Title: ISOC2 (Isochorismatase domain containing 2), Equus caballus

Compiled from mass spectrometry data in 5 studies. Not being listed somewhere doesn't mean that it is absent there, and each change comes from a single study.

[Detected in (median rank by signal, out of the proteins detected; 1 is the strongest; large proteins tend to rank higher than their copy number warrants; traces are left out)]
  right ventricle	no. 360 of 4600 (1 study)
  left ventricle	no. 400 of 3600 (2 studies, 380 to 420)
  right atrium	no. 450 of 3900 (2 studies, 410 to 490)
  left atrium	no. 420 of 3100 (3 studies, 410 to 750)
  superficial digital flexor tendon	no. 1800 of 4600 (1 study)
  common digital extensor tendon	no. 1900 of 3800 (1 study)
  deep digital flexor tendon	no. 2200 of 3900 (1 study)
  myofibroblasts	no. 2200 of 3200 (1 study)